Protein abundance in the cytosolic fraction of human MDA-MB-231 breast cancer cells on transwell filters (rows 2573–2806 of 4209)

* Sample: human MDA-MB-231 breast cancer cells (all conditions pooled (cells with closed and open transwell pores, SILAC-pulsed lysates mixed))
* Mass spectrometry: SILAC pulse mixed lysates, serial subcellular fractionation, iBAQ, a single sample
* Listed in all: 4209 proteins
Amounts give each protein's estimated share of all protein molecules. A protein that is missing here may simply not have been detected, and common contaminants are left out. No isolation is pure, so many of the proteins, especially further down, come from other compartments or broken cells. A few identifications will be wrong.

* HDAC8 (Histone deacetylase 8) [Q9BY41] — 6.1 ppm
* SLC25A1 (Tricarboxylate transport protein, mitochondrial) [P53007] — 6.1 ppm
* SART1 (U4/U6.U5 tri-snRNP-associated protein 1) [O43290] — 6.1 ppm
* MPDU1 (Mannose-P-dolichol utilization defect 1 protein) [O75352] — 6.1 ppm
* AIFM2 (Ferroptosis suppressor protein 1) [Q9BRQ8] — 6.1 ppm
* CYTH3/CYTH2 (Cytohesin-3) [O43739] — 6.1 ppm
* EIF1B (Eukaryotic translation initiation factor 1b) [O60739] — 6.1 ppm
* CDC42EP4 (Cdc42 effector protein 4) [Q9H3Q1] — 6.1 ppm
* NOSIP (Nitric oxide synthase-interacting protein) [Q9Y314] — 6.1 ppm
* CHM (Rab proteins geranylgeranyltransferase component A 1) [P24386] — 6 ppm
* CLIP2 (CAP-Gly domain-containing linker protein 2) [Q9UDT6] — 6 ppm
* NFKBIE (NF-kappa-B inhibitor epsilon) [O00221] — 6 ppm
* SIRT2 (NAD-dependent protein deacetylase sirtuin-2) [Q8IXJ6] — 6 ppm
* TFAM (Transcription factor A, mitochondrial) [Q00059] — 6 ppm
* BCAT2 (Branched-chain-amino-acid aminotransferase, mitochondrial) [O15382] — 6 ppm
* MZT2A/MZT2B (Mitotic-spindle organizing protein 2A) [Q6P582] — 6 ppm
* LEMD2 (LEM domain-containing protein 2) [Q8NC56] — 5.9 ppm
* TJAP1 (Tight junction-associated protein 1) [Q5JTD0] — 5.9 ppm
* SQOR (Sulfide:quinone oxidoreductase, mitochondrial) [Q9Y6N5] — 5.9 ppm
* NMRAL1 (NmrA-like family domain-containing protein 1) [Q9HBL8] — 5.9 ppm
* AMDHD2 (N-acetylglucosamine-6-phosphate deacetylase) [Q9Y303] — 5.9 ppm
* UBE2E1 (Ubiquitin-conjugating enzyme E2 E1) [P51965] — 5.9 ppm
* NTAN1 (Protein N-terminal asparagine amidohydrolase) [Q96AB6] — 5.9 ppm
* PRKRA (Interferon-inducible double-stranded RNA-dependent protein kinase activator A) [O75569] — 5.9 ppm
* MPRIP (Myosin phosphatase Rho-interacting protein) [Q6WCQ1] — 5.8 ppm
* DDX42 (ATP-dependent RNA helicase DDX42) [Q86XP3] — 5.8 ppm
* DUS3L (tRNA-dihydrouridine(47) synthase [NAD(P)(+)]-like) [Q96G46] — 5.8 ppm
* MAPRE3 (Microtubule-associated protein RP/EB family member 3) [Q9UPY8] — 5.8 ppm
* CHMP7 (Charged multivesicular body protein 7) [Q8WUX9] — 5.8 ppm
* PRXL2A (Peroxiredoxin-like 2A) [Q9BRX8] — 5.8 ppm
* STX4 (Syntaxin-4) [Q12846] — 5.8 ppm
* CDC123 (Translation initiation factor eIF2 assembly protein) [O75794] — 5.8 ppm
* PLBD2 (Putative phospholipase B-like 2) [Q8NHP8] — 5.8 ppm
* CMTR1 (Cap-specific mRNA (nucleoside-2'-O-)-methyltransferase 1) [Q8N1G2] — 5.8 ppm
* TRAM1 (Translocating chain-associated membrane protein 1) [Q15629] — 5.7 ppm
* PDXP (Chronophin) [Q96GD0] — 5.7 ppm
* HSP90AB4P (Putative heat shock protein HSP 90-beta 4) [Q58FF6] — 5.7 ppm
* BLOC1S3 (Biogenesis of lysosome-related organelles complex 1 subunit 3) [Q6QNY0] — 5.7 ppm
* SRPRA (Signal recognition particle receptor subunit alpha) [P08240] — 5.7 ppm
* PRMT7 (Protein arginine N-methyltransferase 7) [Q9NVM4] — 5.7 ppm
* ZMPSTE24 (CAAX prenyl protease 1 homolog) [O75844] — 5.7 ppm
* CSNK1A1 (Casein kinase I isoform alpha) [P48729] — 5.7 ppm
* PITPNC1 (Cytoplasmic phosphatidylinositol transfer protein 1) [Q9UKF7] — 5.7 ppm
* SNX9 (Sorting nexin-9) [Q9Y5X1] — 5.6 ppm
* NXT1 (NTF2-related export protein 1) [Q9UKK6] — 5.6 ppm
* FAM91A1 (Protein FAM91A1) [Q658Y4] — 5.6 ppm
* TCOF1 (Treacle protein) [Q13428] — 5.6 ppm
* MEA1 (Male-enhanced antigen 1) [Q16626] — 5.6 ppm
* PALM2AKAP2 (PALM2-AKAP2 fusion protein) [Q9Y2D5] — 5.6 ppm
* VPS45 (Vacuolar protein sorting-associated protein 45) [Q9NRW7] — 5.6 ppm
* SRGAP2 (SLIT-ROBO Rho GTPase-activating protein 2) [O75044] — 5.6 ppm
* PDS5A (Sister chromatid cohesion protein PDS5 homolog A) [Q29RF7] — 5.6 ppm
* AP2A2 (AP-2 complex subunit alpha-2) [O94973] — 5.6 ppm
* CRTAP (Cartilage-associated protein) [O75718] — 5.6 ppm
* LMCD1 (LIM and cysteine-rich domains protein 1) [Q9NZU5] — 5.6 ppm
* EXOC4 (Exocyst complex component 4) [Q96A65] — 5.6 ppm
* OXR1 (Oxidation resistance protein 1) [Q8N573] — 5.6 ppm
* ITPK1 (Inositol-tetrakisphosphate 1-kinase) [Q13572] — 5.6 ppm
* PACSIN3 (Protein kinase C and casein kinase substrate in neurons protein 3) [Q9UKS6] — 5.6 ppm
* NUP214 (Nuclear pore complex protein Nup214) [P35658] — 5.6 ppm
* GALK2 (N-acetylgalactosamine kinase) [Q01415] — 5.6 ppm
* NDC80 (Kinetochore protein NDC80 homolog) [O14777] — 5.6 ppm
* MRPS23 (Small ribosomal subunit protein mS23) [Q9Y3D9] — 5.5 ppm
* IDH3B (Isocitrate dehydrogenase [NAD] subunit beta, mitochondrial) [O43837] — 5.5 ppm
* BAG1 (BAG family molecular chaperone regulator 1) [Q99933] — 5.5 ppm
* KIF3B (Kinesin-like protein KIF3B) [O15066] — 5.5 ppm
* POLRMT (DNA-directed RNA polymerase, mitochondrial) [O00411] — 5.5 ppm
* ARHGEF18 (Rho guanine nucleotide exchange factor 18) [Q6ZSZ5] — 5.5 ppm
* HEXA (Beta-hexosaminidase subunit alpha) [P06865] — 5.5 ppm
* HABP4 (Intracellular hyaluronan-binding protein 4) [Q5JVS0] — 5.5 ppm
* CASK (Peripheral plasma membrane protein CASK) [O14936] — 5.5 ppm
* INTS4 (Integrator complex subunit 4) [Q96HW7] — 5.5 ppm
* LETM1 (Mitochondrial proton/calcium exchanger protein) [O95202] — 5.5 ppm
* EPS8 (Epidermal growth factor receptor kinase substrate 8) [Q12929] — 5.4 ppm
* FBXL18 (F-box/LRR-repeat protein 18) [Q96ME1] — 5.4 ppm
* MRPL11 (Large ribosomal subunit protein uL11m) [Q9Y3B7] — 5.4 ppm
* NELFB (Negative elongation factor B) [Q8WX92] — 5.4 ppm
* TBC1D9B (TBC1 domain family member 9B) [Q66K14] — 5.4 ppm
* PTPN23 (Tyrosine-protein phosphatase non-receptor type 23) [Q9H3S7] — 5.4 ppm
* RNF5 (E3 ubiquitin-protein ligase RNF5) [Q99942] — 5.4 ppm
* SRRM2 (Serine/arginine repetitive matrix protein 2) [Q9UQ35] — 5.4 ppm
* AMY2B/AMY2A (Alpha-amylase 2B) [P19961] — 5.4 ppm
* IGF2R (Cation-independent mannose-6-phosphate receptor) [P11717] — 5.4 ppm
* RBCK1 (RanBP-type and C3HC4-type zinc finger-containing protein 1) [Q9BYM8] — 5.4 ppm
* MTA2 (Metastasis-associated protein MTA2) [O94776] — 5.3 ppm
* LNPEP (Leucyl-cystinyl aminopeptidase) [Q9UIQ6] — 5.3 ppm
* SNX8 (Sorting nexin-8) [Q9Y5X2] — 5.3 ppm
* SEC63 (Translocation protein SEC63 homolog) [Q9UGP8] — 5.3 ppm
* SSH3 (Protein phosphatase Slingshot homolog 3) [Q8TE77] — 5.3 ppm
* ARHGAP35 (Rho GTPase-activating protein 35) [Q9NRY4] — 5.3 ppm
* COA3 (Cytochrome c oxidase assembly factor 3 homolog, mitochondrial) [Q9Y2R0] — 5.3 ppm
* GPD2 (Glycerol-3-phosphate dehydrogenase, mitochondrial) [P43304] — 5.3 ppm
* NUP88 (Nuclear pore complex protein Nup88) [Q99567] — 5.3 ppm
* TTC9C (Tetratricopeptide repeat protein 9C) [Q8N5M4] — 5.3 ppm
* KRI1 (Protein KRI1 homolog) [Q8N9T8] — 5.3 ppm
* PPFIA1 (Liprin-alpha-1) [Q13136] — 5.3 ppm
* ACAP2 (Arf-GAP with coiled-coil, ANK repeat and PH domain-containing protein 2) [Q15057] — 5.3 ppm
* DNMBP (Dynamin-binding protein) [Q6XZF7] — 5.3 ppm
* TRMT10C (tRNA methyltransferase 10 homolog C) [Q7L0Y3] — 5.3 ppm
* APLP2 (Amyloid beta precursor like protein 2) [Q06481] — 5.2 ppm
* BPGM (Bisphosphoglycerate mutase) [P07738] — 5.2 ppm
* NFATC2 (Nuclear factor of activated T-cells, cytoplasmic 2) [Q13469] — 5.2 ppm
* NCK2 (Cytoplasmic protein NCK2) [O43639] — 5.2 ppm
* TBC1D22A (TBC1 domain family member 22A) [Q8WUA7] — 5.2 ppm
* IKBKB (Inhibitor of nuclear factor kappa-B kinase subunit beta) [O14920] — 5.2 ppm
* SLC44A2 (Choline transporter-like protein 2) [Q8IWA5] — 5.2 ppm
* RFC5 (Replication factor C subunit 5) [P40937] — 5.2 ppm
* AAMP (Angio-associated migratory cell protein) [Q13685] — 5.2 ppm
* TCEAL4 (Transcription elongation factor A protein-like 4) [Q96EI5] — 5.2 ppm
* HIGD2A (HIG1 domain family member 2A, mitochondrial) [Q9BW72] — 5.2 ppm
* ARMH3 (Armadillo-like helical domain-containing protein 3) [Q5T2E6] — 5.2 ppm
* NRP1 (Neuropilin-1) [O14786] — 5.2 ppm
* IGFBP4 (Insulin-like growth factor-binding protein 4) [P22692] — 5.2 ppm
* DPP8 (Dipeptidyl peptidase 8) [Q6V1X1] — 5.2 ppm
* CCDC97 (Coiled-coil domain-containing protein 97) [Q96F63] — 5.2 ppm
* PVR (Poliovirus receptor) [P15151] — 5.2 ppm
* MNAT1 (CDK-activating kinase assembly factor MAT1) [P51948] — 5.2 ppm
* UBE4A (Ubiquitin conjugation factor E4 A) [Q14139] — 5.2 ppm
* OTUD4 (OTU domain-containing protein 4) [Q01804] — 5.1 ppm
* TXLNG (Gamma-taxilin) [Q9NUQ3] — 5.1 ppm
* PLOD3 (Multifunctional procollagen lysine hydroxylase and glycosyltransferase LH3) [O60568] — 5.1 ppm
* DOCK7 (Dedicator of cytokinesis protein 7) [Q96N67] — 5.1 ppm
* L3HYPDH (Trans-3-hydroxy-L-proline dehydratase) [Q96EM0] — 5.1 ppm
* GOLGA3 (Golgin subfamily A member 3) [Q08378] — 5.1 ppm
* ATAD3A (ATPase family AAA domain-containing protein 3A) [Q9NVI7] — 5.1 ppm
* POMP (Proteasome maturation protein) [Q9Y244] — 5.1 ppm
* SHC1 (SHC-transforming protein 1) [P29353] — 5.1 ppm
* ZHX2 (Zinc fingers and homeoboxes protein 2) [Q9Y6X8] — 5.1 ppm
* NIFK (MKI67 FHA domain-interacting nucleolar phosphoprotein) [Q9BYG3] — 5.1 ppm
* PPIL4 (Peptidyl-prolyl cis-trans isomerase-like 4) [Q8WUA2] — 5.1 ppm
* USP19 (Ubiquitin carboxyl-terminal hydrolase 19) [O94966] — 5 ppm
* STK32C (Serine/threonine-protein kinase 32C) [Q86UX6] — 5 ppm
* NUP85 (Nuclear pore complex protein Nup85) [Q9BW27] — 5 ppm
* DEF6 (Differentially expressed in FDCP 6 homolog) [Q9H4E7] — 5 ppm
* TTI2 (TELO2-interacting protein 2) [Q6NXR4] — 5 ppm
* SUCLA2 (Succinate--CoA ligase [ADP-forming] subunit beta, mitochondrial) [Q9P2R7] — 5 ppm
* NEDD1 (Protein NEDD1) [Q8NHV4] — 5 ppm
* ELP2 (Elongator complex protein 2) [Q6IA86] — 5 ppm
* UBA7 (Ubiquitin-like modifier-activating enzyme 7) [P41226] — 5 ppm
* LIPA (Lysosomal acid lipase/cholesteryl ester hydrolase) [P38571] — 5 ppm
* KIF11 (Kinesin-like protein KIF11) [P52732] — 5 ppm
* PDXDC1 (Pyridoxal-dependent decarboxylase domain-containing protein 1) [Q6P996] — 4.9 ppm
* FCHO2 (F-BAR domain only protein 2) [Q0JRZ9] — 4.9 ppm
* SOD2 (Superoxide dismutase [Mn], mitochondrial) [P04179] — 4.9 ppm
* NNT (NAD(P) transhydrogenase, mitochondrial) [Q13423] — 4.9 ppm
* NUDT16 (U8 snoRNA-decapping enzyme) [Q96DE0] — 4.9 ppm
* FYCO1 (FYVE and coiled-coil domain-containing protein 1) [Q9BQS8] — 4.9 ppm
* DCP1A (mRNA-decapping enzyme 1A) [Q9NPI6] — 4.9 ppm
* RRP1 (Ribosomal RNA processing protein 1 homolog A) [P56182] — 4.9 ppm
* TTC27 (Tetratricopeptide repeat protein 27) [Q6P3X3] — 4.9 ppm
* CTPS2 (CTP synthase 2) [Q9NRF8] — 4.9 ppm
* C5orf22 (UPF0489 protein C5orf22) [Q49AR2] — 4.9 ppm
* WDSUB1 (WD repeat, SAM and U-box domain-containing protein 1) [Q8N9V3] — 4.9 ppm
* H2AC21 (Histone H2A type 2-B) [Q8IUE6] — 4.8 ppm
* CHMP3 (Charged multivesicular body protein 3) [Q9Y3E7] — 4.8 ppm
* RAB40C (Ras-related protein Rab-40C) [Q96S21] — 4.8 ppm
* VPS51 (Vacuolar protein sorting-associated protein 51 homolog) [Q9UID3] — 4.8 ppm
* PNMA2 (Paraneoplastic antigen Ma2) [Q9UL42] — 4.8 ppm
* MAPK13 (Mitogen-activated protein kinase 13) [O15264] — 4.8 ppm
* NSDHL (Sterol-4-alpha-carboxylate 3-dehydrogenase, decarboxylating) [Q15738] — 4.8 ppm
* COMMD1 (COMM domain-containing protein 1) [Q8N668] — 4.8 ppm
* RBM17 (Splicing factor 45) [Q96I25] — 4.8 ppm
* RIOK2 (Serine/threonine-protein kinase RIO2) [Q9BVS4] — 4.8 ppm
* CDC27 (Cell division cycle protein 27 homolog) [P30260] — 4.8 ppm
* SELENOF (Selenoprotein F) [O60613] — 4.8 ppm
* THG1L (Probable tRNA(His) guanylyltransferase) [Q9NWX6] — 4.7 ppm
* RFC3 (Replication factor C subunit 3) [P40938] — 4.7 ppm
* UGGT1 (UDP-glucose:glycoprotein glucosyltransferase 1) [Q9NYU2] — 4.7 ppm
* PTX3 (Pentraxin-related protein PTX3) [P26022] — 4.7 ppm
* TIMP2 (Metalloproteinase inhibitor 2) [P16035] — 4.7 ppm
* PITHD1 (PITH domain-containing protein 1) [Q9GZP4] — 4.7 ppm
* LCMT1 (Leucine carboxyl methyltransferase 1) [Q9UIC8] — 4.7 ppm
* ECI2 (Enoyl-CoA delta isomerase 2) [O75521] — 4.7 ppm
* WNK1 (Serine/threonine-protein kinase WNK1) [Q9H4A3] — 4.7 ppm
* ARAP1 (Arf-GAP with Rho-GAP domain, ANK repeat and PH domain-containing protein 1) [Q96P48] — 4.7 ppm
* KNTC1 (Kinetochore-associated protein 1) [P50748] — 4.7 ppm
* GINS4 (DNA replication complex GINS protein SLD5) [Q9BRT9] — 4.7 ppm
* PRPF39 (Pre-mRNA-processing factor 39) [Q86UA1] — 4.7 ppm
* HTATSF1 (17S U2 SnRNP complex component HTATSF1) [O43719] — 4.7 ppm
* PRPF3 (U4/U6 small nuclear ribonucleoprotein Prp3) [O43395] — 4.7 ppm
* UBXN6 (UBX domain-containing protein 6) [Q9BZV1] — 4.6 ppm
* ENOSF1 (Mitochondrial enolase superfamily member 1) [Q7L5Y1] — 4.6 ppm
* BCAR3 (Breast cancer anti-estrogen resistance protein 3) [O75815] — 4.6 ppm
* NCDN (Neurochondrin) [Q9UBB6] — 4.6 ppm
* FAM114A2 (Protein FAM114A2) [Q9NRY5] — 4.6 ppm
* HIBADH (3-hydroxyisobutyrate dehydrogenase, mitochondrial) [P31937] — 4.6 ppm
* MOGS (Mannosyl-oligosaccharide glucosidase) [Q13724] — 4.6 ppm
* DDRGK1 (DDRGK domain-containing protein 1) [Q96HY6] — 4.6 ppm
* GBA1 (Lysosomal acid glucosylceramidase) [P04062] — 4.6 ppm
* RAB4A (Ras-related protein Rab-4A) [P20338] — 4.6 ppm
* KTI12 (Protein KTI12 homolog) [Q96EK9] — 4.6 ppm
* NUP205 (Nuclear pore complex protein Nup205) [Q92621] — 4.6 ppm
* KAT6A (Histone acetyltransferase KAT6A) [Q92794] — 4.6 ppm
* NUCB1 (Nucleobindin-1) [Q02818] — 4.6 ppm
* CDK7 (Cyclin-dependent kinase 7) [P50613] — 4.5 ppm
* EMC4 (ER membrane protein complex subunit 4) [Q5J8M3] — 4.5 ppm
* GTPBP4 (GTP-binding protein 4) [Q9BZE4] — 4.5 ppm
* EXOC5 (Exocyst complex component 5) [O00471] — 4.5 ppm
* SPRY4 (Protein sprouty homolog 4) [Q9C004] — 4.5 ppm
* UBAC1 (Ubiquitin-associated domain-containing protein 1) [Q9BSL1] — 4.5 ppm
* AHNAK2 (Protein AHNAK2) [Q8IVF2] — 4.5 ppm
* SYNJ2 (Synaptojanin-2) [O15056] — 4.5 ppm
* DHX36 (ATP-dependent DNA/RNA helicase DHX36) [Q9H2U1] — 4.5 ppm
* SHOC2 (Leucine-rich repeat protein SHOC-2) [Q9UQ13] — 4.5 ppm
* ISOC1 (Isochorismatase domain-containing protein 1) [Q96CN7] — 4.5 ppm
* MVB12A (Multivesicular body subunit 12A) [Q96EY5] — 4.5 ppm
* LPXN (Leupaxin) [O60711] — 4.5 ppm
* CAMK2G (Calcium/calmodulin-dependent protein kinase type II subunit gamma) [Q13555] — 4.4 ppm
* C1orf50 (Uncharacterized protein C1orf50) [Q9BV19] — 4.4 ppm
* P4HA2 (Prolyl 4-hydroxylase subunit alpha-2) [O15460] — 4.4 ppm
* PLEKHA2 (Pleckstrin homology domain-containing family A member 2) [Q9HB19] — 4.4 ppm
* NXF1 (Nuclear RNA export factor 1) [Q9UBU9] — 4.4 ppm
* XPA (DNA repair protein complementing XP-A cells) [P23025] — 4.4 ppm
* IDH2 (Isocitrate dehydrogenase [NADP], mitochondrial) [P48735] — 4.4 ppm
* NAT10 (RNA cytidine acetyltransferase) [Q9H0A0] — 4.4 ppm
* XIAP (E3 ubiquitin-protein ligase XIAP) [P98170] — 4.4 ppm
* ARGLU1 (Arginine and glutamate-rich protein 1) [Q9NWB6] — 4.4 ppm
* MRPL14 (Large ribosomal subunit protein uL14m) [Q6P1L8] — 4.4 ppm
* PRP4K (Serine/threonine-protein kinase PRP4 homolog) [Q13523] — 4.4 ppm
* PCK2 (Phosphoenolpyruvate carboxykinase [GTP], mitochondrial) [Q16822] — 4.4 ppm
* PRIM1 (DNA primase small subunit) [P49642] — 4.4 ppm
* PLEKHF1 (Pleckstrin homology domain-containing family F member 1) [Q96S99] — 4.4 ppm
* TCERG1 (Transcription elongation regulator 1) [O14776] — 4.3 ppm
* CDC23 (Cell division cycle protein 23 homolog) [Q9UJX2] — 4.3 ppm
* USP24 (Ubiquitin carboxyl-terminal hydrolase 24) [Q9UPU5] — 4.3 ppm
* CCDC12 (Coiled-coil domain-containing protein 12) [Q8WUD4] — 4.3 ppm
* SLAIN2 (SLAIN motif-containing protein 2) [Q9P270] — 4.3 ppm
* TSR2 (Pre-rRNA-processing protein TSR2 homolog) [Q969E8] — 4.3 ppm
* MRGBP (MRG/MORF4L-binding protein) [Q9NV56] — 4.3 ppm
* FN1 (Fibronectin) [P02751] — 4.3 ppm
* GPKOW (G-patch domain and KOW motifs-containing protein) [Q92917] — 4.3 ppm
* SNX18 (Sorting nexin-18) [Q96RF0] — 4.3 ppm
* RRP12 (RRP12-like protein) [Q5JTH9] — 4.3 ppm
* RUFY2 (RUN and FYVE domain-containing protein 2) [Q8WXA3] — 4.3 ppm